**RBBP4 Histone-binding protein RBBP4, Gallus gallus**

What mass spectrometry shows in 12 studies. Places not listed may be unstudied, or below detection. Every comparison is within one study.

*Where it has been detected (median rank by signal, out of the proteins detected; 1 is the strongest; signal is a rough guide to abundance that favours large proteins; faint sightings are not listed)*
midbrain | #210 of 5800 (1 study)
DT40 cells | #230 of 5100 (2 studies, 140 to 330)
brain | #420 of 6300 (1 study)
DF-1 cells | #300 of 2800 (1 study)
bursa of Fabricius (Gallus gallus with Reticuloendotheliosis virus) | #460 of 5600 (1 study)
embryonic fibroblasts | #300 of 2300 (1 study)
DF-1 cells (Gallus gallus with Infectious bursal disease virus) | #350 of 2900 (1 study)
skeletal muscle | #440 of 1000 (1 study)
liver | #920 of 3300 (2 studies, 470 to 1400)
upper beak epithelium | #700 of 1500 (1 study)
egg tooth | #830 of 1400 (1 study)

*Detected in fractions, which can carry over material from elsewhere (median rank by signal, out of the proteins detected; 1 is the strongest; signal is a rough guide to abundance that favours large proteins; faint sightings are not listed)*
DT40 cells, chromatin | #200 of 4200 (1 study)

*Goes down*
day 15 vs day 1 of chondrogenic culture [chondrogenic micromass cultures from chicken embryonic limb bud chondroprogenitor cells]: 1.7-fold (n=3)

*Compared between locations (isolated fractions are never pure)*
migrasomes (collagen) vs cell body [Gallus gallus embryo cells]: 2.2-fold lower (n=3)
migrasomes (trypsin) vs cell body [Gallus gallus embryo cells]: 2.2-fold lower (n=2)